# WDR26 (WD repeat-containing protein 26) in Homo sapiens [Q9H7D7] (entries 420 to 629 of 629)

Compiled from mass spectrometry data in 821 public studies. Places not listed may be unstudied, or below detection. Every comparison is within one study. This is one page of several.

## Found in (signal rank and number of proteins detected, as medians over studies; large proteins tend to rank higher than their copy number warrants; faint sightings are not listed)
* Ewing sarcoma xenograft tumors (Homo sapiens with Mus musculus)	no. 3100 of 5600 (1 study)
* AGS cells	no. 3000 of 5300 (3 studies, 2400 to 3200)
* breast	no. 3200 of 5900 (1 study)
* valve interstitial cells	no. 3700 of 7600 (1 study)
* HaCaT cells (Homo sapiens with Human alphaherpesvirus 1)	no. 3200 of 5800 (1 study)
* memory T cells	no. 3200 of 5500 (1 study)
* testis	no. 3200 of 5700 (1 study)
* cancer cell lines	no. 3500 of 6900 (2 studies, 3000 to 4100)
* iPSC-derived cardioids	no. 2900 of 4600 (1 study)
* SNU-387 cells	no. 3400 of 6300 (2 studies, 2600 to 4200)
* colorectal cancer organoids	no. 3400 of 6300 (2 studies, 2700 to 4000)
* meibomian gland carcinoma cells	no. 2600 of 3800 (1 study)
* MDA-MB-415 cells	no. 2700 of 4000 (1 study)
* pancreatic neuroendocrine neoplasm	no. 3600 of 7000 (1 study)
* left ventricle	no. 3400 of 6200 (3 studies, 1000 to 3500)
* metastatic pancreatic ductal adenocarcinoma tumor	no. 3600 of 7000 (1 study)
* HEL cells	no. 3200 of 5500 (1 study)
* high-grade glioma	no. 2900 of 4600 (1 study)
* iPSC-derived neuronal cells	no. 3800 of 7600 (1 study)
* MKL-1 cells (Homo sapiens with Merkel cell polyomavirus)	no. 2700 of 3900 (1 study)
* intestinal organoid monolayers (Homo sapiens with microbial community)	no. 3500 of 6300 (1 study)
* LUHMES cells	no. 3000 of 4700 (2 studies, 2300 to 3700)
* liver	no. 3300 of 5600 (7 studies, 1700 to 5200)
* liver endothelial cells	no. 4000 of 8400 (1 study)
* RC-K8 cells	no. 3900 of 7800 (1 study)
* head and neck squamous cell carcinoma tumor	no. 4200 of 9200 (1 study)
* Capan-2 cells	no. 3100 of 4900 (1 study)
* skull bone marrow	no. 2900 of 4300 (1 study)
* brain endothelial cells	no. 4100 of 8500 (1 study)
* CD4+ T cells	no. 3900 of 7700 (2 studies, 3200 to 4600)
* SK-BR-3 cells	no. 3300 of 5600 (1 study)
* ovarian tumor	no. 3800 of 7300 (3 studies, 2300 to 4300)
* iPSC-derived cortical neurons	no. 3300 of 5500 (2 studies, 3200 to 3400)
* GP2d cells	no. 3500 of 6200 (1 study)
* interventricular septum	no. 3300 of 5400 (1 study)
* lung endothelial cells	no. 4100 of 8500 (1 study)
* SUM159PT cells	no. 3400 of 5600 (5 studies, 2200 to 3600)
* KM12L4a cells	no. 3400 of 5600 (1 study)
* limbal epithelial stem cells	no. 2900 of 4100 (1 study)
* cardiac endothelial cells	no. 4100 of 8400 (1 study)
* occipital artery	no. 2900 of 4200 (1 study)
* glioma stem cells	no. 4200 of 8500 (2 studies, 3800 to 4600)
* HCCLM3 cells	no. 3500 of 5800 (1 study)
* iPSC-derived astrocytes	no. 3800 of 6900 (3 studies, 3600 to 4400)
* MDA-MB-231-LM2 cells	no. 3400 of 5600 (1 study)
* mammary epithelial and breast cancer cell lines	no. 3000 of 4300 (1 study)
* endothelial colony forming cells	no. 4200 of 8300 (1 study)
* naive T cells	no. 3400 of 5400 (1 study)
* bone marrow mesenchymal stromal cells	no. 3500 of 5800 (1 study)
* blood outgrowth endothelial cells	no. 4200 of 8300 (1 study)
* Huh7 xenograft tumor (Homo sapiens with Mus musculus)	no. 3100 of 4400 (1 study)
* mobilized peripheral blood CD34+ cells	no. 4200 of 8300 (1 study)
* gastric cancer cell lines	no. 4000 of 7500 (1 study)
* patient-derived tumoroids	no. 3800 of 6600 (1 study)
* EGI-1 cells	no. 3500 of 5800 (1 study)
* exocrine pancreas parenchyma	no. 3600 of 5900 (1 study)
* kidney endothelial cells	no. 4300 of 8500 (1 study)
* BT40 cells	no. 3200 of 4600 (1 study)
* iPSC-derived midbrain progenitor cells	no. 3800 of 6700 (1 study)
* H1299 cells	no. 4000 of 7300 (3 studies, 2800 to 4200)
* iPSC-derived dopaminergic neurons	no. 4400 of 8800 (1 study)
* adrenal gland	no. 3900 of 6900 (2 studies, 3700 to 4100)
* 143B cells	no. 3100 of 4500 (1 study)
* pancreatic tumor	no. 4300 of 8200 (2 studies, 3700 to 4800)
* KM12C cells	no. 3900 of 6800 (1 study)
* NCI-H292 cells	no. 3700 of 6000 (1 study)
* GAMG cells	no. 4000 of 7000 (2 studies, 3100 to 4900)
* colon organoids	no. 4100 of 7500 (1 study)
* TEX cells	no. 3900 of 6800 (1 study)
* articular chondrocytes	no. 4100 of 7200 (1 study)
* brain organoids (Homo sapiens with Oropouche virus)	no. 3500 of 5200 (1 study)
* HCT-15 cells	no. 3700 of 5900 (2 studies, 3000 to 4400)
* 2-cell embryo	no. 3800 of 6100 (1 study)
* iPSC-derived cardiomyocytes	no. 3900 of 6500 (3 studies, 1700 to 4500)
* HPAC cells	no. 3800 of 6100 (1 study)
* A549-ACE2 cells (Homo sapiens with Severe acute respiratory syndrome-related coronavirus)	no. 3700 of 5700 (1 study)
* craniopharyngioma	no. 3600 of 5300 (1 study)
* LNCaP AI cells	no. 4100 of 6700 (1 study)
* right atrium	no. 3600 of 5300 (1 study)
* pancreatic stroma	no. 3600 of 5300 (1 study)
* retinal pigment epithelium	no. 4200 of 7100 (1 study)
* proximal tubular epithelial cells	no. 4000 of 6400 (1 study)
* iPSC-derived midbrain dopaminergic neurons	no. 4100 of 6800 (2 studies, 3900 to 4400)
* left atrium	no. 3700 of 5300 (1 study)
* synovial fibroblasts	no. 3900 of 6000 (1 study)
* LX-2 cells	no. 4300 of 7300 (2 studies, 4200 to 4400)
* liver metastasis	no. 4300 of 7000 (1 study)
* skin tumor	no. 4200 of 6500 (1 study)
* myocardium	no. 4100 of 6000 (1 study)
* jejunal enteroids	no. 4400 of 6700 (1 study)
* hepatic stellate cells	no. 4300 of 6400 (1 study)
* bone marrow plasma cells	no. 4100 of 5900 (1 study)
* AsPC-1 cells	no. 4500 of 6700 (1 study)
* OV231 cells	no. 4700 of 7200 (1 study)
* jejunal mucosa	no. 4400 of 6400 (1 study)
* colon goblet cells	no. 4700 of 6800 (1 study)
* mammary xenograft tumor (Homo sapiens with Mus musculus)	no. 5300 of 8100 (1 study)

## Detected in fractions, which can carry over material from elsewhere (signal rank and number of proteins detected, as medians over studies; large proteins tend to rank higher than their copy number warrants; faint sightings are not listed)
* RT4 cells, amyloid fraction	no. 310 of 1300 (1 study)
* metastatic melanoma tissue, extracellular vesicles	no. 950 of 6000 (1 study)
* pancreatic stellate cells, culture medium	no. 590 of 2100 (1 study)
* foreskin fibroblasts, nucleus	no. 1000 of 4500 (1 study)
* HEK293 cells, cytosol	no. 960 of 3500 (1 study)
* LNCaP cells, extracellular vesicles	no. 1000 of 3800 (1 study)
* fibroblasts, nucleus (Homo sapiens with Murine respirovirus)	no. 1600 of 6600 (1 study)
* fibroblasts, nucleus	no. 1600 of 6600 (1 study)
* fibroblasts, cytosol	no. 1600 of 6100 (1 study)
* fibroblasts, cytosol (Homo sapiens with Murine respirovirus)	no. 1600 of 5900 (1 study)

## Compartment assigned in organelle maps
* cytosol	U2OS cells, HEK293 cells, A549 cells

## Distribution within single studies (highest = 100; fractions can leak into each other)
* HCC1419 cells 100, MDA-MB-157 cells 89, T47D cells 83, BT-20 cells 81, down to CAL-51 cells 54
* MOLM-13 cells 100, SET-2 cells 100, THP-1 cells 87, KG-1 cells 84, down to U-937 cells 45
* SW1990 cells 100, MIA PaCa-2 cells 81, PANC-1 cells 63, Panc 10.05 cells 47, down to AsPC-1 cells 19
* GIN31 cells 100, GIN8 cells 30, GIN28 cells 20, astrocytes 18
* fractions of neural stem cells: cytosol 100, whole 78, nucleus 31
* fractions of HEK293T cells: microsomes 100, whole 84, REEP5-positive ER membrane vesicles 57
* fractions of MDA-MB-231 cells: small extracellular vesicles 100, blebbisomes 55, motile vesicles 41, large extracellular vesicles 29

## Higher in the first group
* bone marrow (immature) reticulocytes vs circulating reticulocytes [human bone marrow reticulocytes vs human circulating reticulocytes isolated from peripheral blood]: 3.3× (n=4)
* orthochromatic stage vs polychromatophilic stage [FACS-sorted erythroid cells from in vitro differentiation of human CD34+ hematopoietic stem and progenitor cells]: 1.8× (n=4)
* MG132 vs DMSO in complete medium [human HEK293T cells]: 1.5× (n=4)
* MG132 vs DMSO in cysteine-free medium [human HEK293T cells]: 1.7× (n=4)
* 14 days on 2D polystyrene vs day 0 [CD34-positive hematopoietic stem cells from mobilized peripheral blood of healthy donors, expanded in vitro]: 1.7× (n=4)
* 14 days on 3D PDMS scaffolds vs day 0 [CD34-positive hematopoietic stem cells from mobilized peripheral blood of healthy donors, expanded in vitro]: 1.6× (n=4)
* day 11 vs day 7 of culture [human hematopoietic stem cells cultured ex vivo]: 2.6× (n=4)
* miR-940 overexpression vs control pre-miR transfection [human HT-1080 fibrosarcoma cells]: 1.5× (n=4)
* elesclomol with CuCl2 vs vehicle (DMSO) [human HT-1080 fibrosarcoma cells]: 1.3× (n=3)
* day 7 vs day 0 of differentiation [human imBMEP-A immortalized bone marrow erythroid progenitor cells]: 2× (n=8)
* Inflachromene (5 days) vs untreated [proliferative early-passage human IMR90 lung fibroblasts]: 2.8× (n=3)
* Ngn2-induced neurons (18 days) vs hiPSCs [human hiPSC-derived Ngn2-induced neurons vs human hiPSCs]: 2.8× (n=2)
* day 1 vs day 0 of neuronal differentiation [H9 human embryonic stem cells differentiating into induced neurons by NGN2 induction]: 1.3× (n=2)
* day 2 vs day 0 of neuronal differentiation [H9 human embryonic stem cells differentiating into induced neurons by NGN2 induction]: 1.5× (n=2)
* day 4 vs day 0 of neuronal differentiation [H9 human embryonic stem cells differentiating into induced neurons by NGN2 induction]: 1.4× (n=2)
* day 8 vs day 0 of neuronal differentiation [H9 human embryonic stem cells differentiating into induced neurons by NGN2 induction]: 1.3× (n=2)
* JC polyomavirus infection (day 21) vs mock infection [small extracellular vesicles from the supernatant of human iPSC-derived astrocytes]: 1.8× (n=4)
* JC polyomavirus infection (day 28) vs mock infection [small extracellular vesicles from the supernatant of human iPSC-derived astrocytes]: 1.8× (n=4)
* iPSC-derived endothelial cells (day 21) vs undifferentiated iPSCs [human iPSC-derived endothelial cells vs human induced pluripotent stem cells]: 1.8× (n=3)
* day 3 of neuronal differentiation vs undifferentiated iPSCs [human KOLF2.1J iPSCs differentiated into neurons in culture]: 1.6× (n=5)
* day 10 of neuronal differentiation vs undifferentiated iPSCs [human KOLF2.1J iPSCs differentiated into neurons in culture]: 2× (n=5)
* day 14 of neuronal differentiation vs undifferentiated iPSCs [human KOLF2.1J iPSCs differentiated into neurons in culture]: 2.1× (n=5)
* day 21 of neuronal differentiation vs undifferentiated iPSCs [human KOLF2.1J iPSCs differentiated into neurons in culture]: 2.9× (n=5)
* day 28 of neuronal differentiation vs undifferentiated iPSCs [human KOLF2.1J iPSCs differentiated into neurons in culture]: 3× (n=5)
* day 3 vs day 0 of doxycycline-induced NGN3 differentiation [human NGN3-inducible iPSC-derived neurons (NGN3m line) differentiated in culture]: 1.5× (n=3)
* PMA vs untreated, in SNORD91A-inactivated cells [human K562 cells with SNORD91A gene inactivated]: 1.6× (n=4)
* imatinib-resistant ImR vs parental K562, both drug-free [human K562 chronic myeloid leukemia cells and their imatinib-resistant derivative ImR]: 1.3× (n=4)
* hepatocellular carcinoma tumor vs adjacent non-tumor tissue [liver tissue from patients with hepatocellular carcinoma]: 2.4× (n=124)
* hepatocellular carcinoma tumor vs adjacent non-tumorous liver [immune cell-depleted cell pellets (tumor, hepatocyte and stromal cells) from liver tissue of patients with hepatocellular carcinoma]: 1.7× (n=29)
* FGF2 (24 h) vs control [human MCF-7 breast cancer cells]: 2× (n=3)
* FGF4 (24 h) vs control [human MCF-7 breast cancer cells]: 2.1× (n=3)
* doxycycline-induced EWSR1-FLI1 knockdown vs untreated [human MHH-ES-1 Ewing sarcoma cells with doxycycline-inducible EWSR1-FLI1 shRNA]: 1.5× (n=3)
* ONECUT2 induction with doxycycline vs uninduced [human NCI-H510 small cell lung cancer cells with doxycycline-inducible ONECUT2]: 1.8× (n=4)
* 500 nM brequinar (7 days) vs DMSO [human PaTu-8902 pancreatic cancer cells]: 1.4× (n=3)
* 5 uM brequinar (7 days) vs DMSO [human PaTu-8902 pancreatic cancer cells]: 2.1× (n=3)
* miR-143 mimic vs scrambled control miRNA [primary human retinal endothelial cells]: 1.7× (n=4)
* oxaliplatin vs untreated, both with OGT knockdown [human SW620 colorectal cancer cells]: 6.6× (n=3)
* SW620 vs SW480 cells [human SW620 colorectal adenocarcinoma cells vs human SW480 colorectal adenocarcinoma cells]: 1.3× (n=3)
* Semliki Forest virus infection vs mock [human THP-1 cells]: 1.9× (n=4)

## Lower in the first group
* thalidomide-degrader-resistant vs parental [human A1847 ovarian cancer cells]: 1.5× (n=4)
* BT-549 triple-negative breast cancer cells vs non-tumorigenic MCF-10A cells [human BT-549 breast cancer cells vs human MCF-10A breast epithelial cells]: 2.6× (n=9)
* iPSC 201B7 vs parental dermal fibroblasts [human induced pluripotent stem cells 201B7 vs human dermal fibroblasts HDF1388 in culture]: 39× (n=3)
* pro-fibrotic conditions (no bFGF, higher seeding density) vs control (bFGF) [decellularized extracellular matrix deposited by iPSC-derived cardiac fibroblasts]: 1.7× (n=3)
* day 60 vs day 5 of maturation, wild type [human iPSC-derived cardiomyocytes]: 2.1× (n=3)
* day 5 vs day 3 of doxycycline-induced NGN3 differentiation [human NGN3-inducible iPSC-derived neurons (NGN3m line) differentiated in culture]: 1.5× (n=3)
* day 17 of differentiation vs day 0 iPSCs [human Ff-I01 iPSCs differentiated into hepatocyte-like cells in 2D culture]: 1.7× (n=2)
* chronic BRAF-inhibitor resistant vs parental, both DMSO-treated [human K029A melanoma cells]: 1.8× (n=3)
* lymphocyte-rich hepatocellular carcinoma vs adjacent normal tissue [formalin-fixed paraffin-embedded liver tissue from patients with hepatocellular carcinoma]: 3.8× (n=13)
* MDA-MB-231 triple-negative breast cancer cells vs non-tumorigenic MCF-10A cells [human MDA-MB-231 breast cancer cells vs human MCF-10A breast epithelial cells]: 2× (n=9)
* radioresistant vs parental (radiosensitive) [human MDA-MB-231 triple-negative breast cancer cells]: 1.6× (n=3)

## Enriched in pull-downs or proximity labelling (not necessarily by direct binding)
* V5-CT45 pull-down vs V5 alone [anti-V5 pull-downs from human COV318 ovarian cancer cells]: quantified only in COV318 V5-CT45 (n=3)
* IL-12alpha co-IP vs empty vector, both UV-irradiated [co-immunoprecipitates from transfected human cells]: 26× (n=3)
* Sid bait pull-down vs resin without bait, untreated cells [Sid-bait resin pull-downs from human cultured cells]: quantified only in untreated, Sid (n=3)
* Sid bait pull-down vs resin without bait, monensin-treated cells [Sid-bait resin pull-downs from human cultured cells]: quantified only in monensin, Sid (n=3)
* RING1B pull-down vs IgG control, cycling cells [anti-RING1B pull-downs from human fibroblasts vs anti-IgG pull-downs from human fibroblasts]: quantified only in Cycling RING1B (n=3)
* RING1B pull-down vs IgG control, quiescent cells [anti-RING1B pull-downs from human fibroblasts vs anti-IgG pull-downs from human fibroblasts]: quantified only in Quiescent RING1B (n=3)
* anti-FLAG (FLAG-TCF7L1) pull-down vs IgG control [chromatin immunoprecipitates from doxycycline-induced human H9-TCF7L1 embryonic stem cells]: quantified only in FLAG-TCF7L1 (n=3)
* RPN11-tag pull-down vs untagged wild-type control, both crosslinked [streptavidin pull-downs from human HCT116 cells]: 6.1× (n=2)
* ubiquitin bait vs empty beads [affinity enrichments from human HEK293 cell extracts]: 8.3× (n=3)
* pS65-ubiquitin bait vs empty beads [affinity enrichments from human HEK293 cell extracts]: 8.5× (n=3)
* non-hydrolyzable pS65-ubiquitin bait vs empty beads [affinity enrichments from human HEK293 cell extracts]: 12× (n=3)
* 3xFLAG-UBE2H WT pull-down vs mock [anti-FLAG pull-downs from human HEK293 cells]: 170× (n=3)
* BirA*-LSD1 pull-down vs BirA*-NLS [streptavidin pull-downs from human HEK293T cells transiently expressing BirA* fusion proteins]: 3× (n=3)
* ubiquitin pull-down vs empty beads [Strep-Tactin pull-downs from human HEK293T cell lysate]: 32× (n=3)
* H1.2 pull-down vs beads only [Strep-tag pull-downs from human HEK293T cell lysate with recombinant H1.2 bait vs Strep-tag pull-downs from human HEK293T cell lysate with no bait protein]: 3.8× (n=3)
* Strep-tagged ubiquitin pull-down vs empty beads [Strep-Tactin pull-downs from human HEK293T whole cell extract]: 57× (n=3)
* GFP-TRIB2 pull-down vs GFP alone [anti-GFP pull-downs from human HEK293T cells transiently expressing GFP-fusion proteins]: 4.7× (n=3)
* LCA5 pull-down vs RAF1 control pull-down, in Cas9 control cells [Strep/FLAG-tag pull-downs from human HEK293T cells]: 7× (n=4)
* LCA5 pull-down vs RAF1 control pull-down, in TTC30B knockout cells [Strep/FLAG-tag pull-downs from human HEK293T cells]: 12× (n=4)
* LCA5 pull-down vs RAF1 control pull-down, in TTC30A/B double knockout cells [Strep/FLAG-tag pull-downs from human HEK293T cells]: 13× (n=4)
* HA-FBXO31(ΔF-box, D334N) pull-down vs no-bait control, untreated cells [anti-HA pull-downs from FBXO31-knockout human HEK293T cells expressing HA-FBXO31(ΔF-box, D334N) vs FBXO31-knockout human HEK293T cells without HA-tagged bait, anti-HA pull-downs]: 2.8× (n=3)
* AKAP2 pull-down vs empty vector pull-down [Strep-Tactin pull-downs from human HEK293T cells]: quantified only in AKAP2 bait (n=3)
* VPS72 antibody IP vs GFP antibody IP [native mononucleosome chromatin immunoprecipitates from human HEK293T cells]: 90× (n=2)
* FLAG-KBP1 pull-down vs empty vector [anti-FLAG pull-downs from human HKE3 cells]: 3.8× (n=7)
* FLAG-CT45 pull-down vs FLAG alone [anti-FLAG pull-downs from human OVCAR5 cells]: 2.1× (n=3)
* V5-CT45 pull-down vs V5 alone [anti-V5 pull-downs from human OVCAR5 ovarian cancer cells]: quantified only in OVCAR5 V5-CT45 (n=3)
* CDK11 pull-down vs rabbit IgG, DMSO-treated cells [pull-downs from nuclear and chromatin lysates of human THP-1 cells]: quantified only in CDK11 DMSO (n=3)
* CDK11 pull-down vs rabbit IgG, OTS964-treated cells [pull-downs from nuclear and chromatin lysates of human THP-1 cells]: quantified only in CDK11 OTS964 (n=3)
* MCL1 pull-down vs control IgG, in control siRNA cells [immunoprecipitates from human U2OS cells]: 2.4× (n=3)

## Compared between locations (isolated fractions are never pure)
* foreskin fibroblasts vs HS980 embryonic stem cells [Homo sapiens]: 1.3× higher (n=3)
* nuclear vs cytoplasmic fraction, mock-infected [Homo sapiens foreskin fibroblasts]: 4.6× higher (n=3)
* nuclear fraction vs cytoplasmic fraction [Homo sapiens HEK293F cells]: 1.5× higher (n=4)
* hiPS cells vs HEK293 cells, both carrying inducible KRAB-dCas9 [Homo sapiens]: 3.1× lower (n=3)
* MoVes vs small EVs [extracellular vesicles from human MDA-MB-231 breast cancer cells]: 2.4× lower (n=3)
* nucleus vs whole cell input [human neural stem cells]: 2.4× lower (n=4)
* nucleus vs cytosol [human neural stem cells]: 3× lower (n=4)
* RKO cells vs iPSCs [Homo sapiens]: 1.4× higher (n=3)

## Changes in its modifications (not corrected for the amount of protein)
* S121 phosphorylation (Q9H7D7): CT45 siRNA vs control siRNA, untreated [human 59M ovarian cancer cells]: 2× lower (n=4)
* S121 phosphorylation (Q9H7D7): CT45 siRNA vs control siRNA, carboplatin [human 59M ovarian cancer cells]: 2.2× lower (n=4)
* S121 phosphorylation (Q9H7D7): activation for 18 h vs unstimulated [human Jurkat T cells]: 1.7× higher (n=3)
* S121 phosphorylation (Q9H7D7): long-term oestrogen deprivation (LTED) vs estradiol-supplemented wild type [human MCF7 breast cancer cells]: 3.7× higher (n=3)
* S121 phosphorylation (Q9H7D7): DYRK1B-SFB overexpression (doxycycline, 36 h) vs DYRK1B control line [human RPE1 epithelial cells]: 1.5× lower (n=2)
* S121 phosphorylation (Q9H7D7): DYRK1A(WT)-SFB overexpression vs parental [human RPE-1 retinal pigment epithelial cells]: 1.5× higher (n=4)
* S121 phosphorylation (Q9H7D7): kinase-dead DYRK1A(K188R)-SFB vs wild-type DYRK1A-SFB overexpression [human RPE-1 retinal pigment epithelial cells]: 1.3× lower (n=4)
* S121 phosphorylation (Q9H7D7): 8 days vs 0 min of differentiation [human pluripotent stem cells differentiating into cerebral organoids]: 1.4× higher (n=4)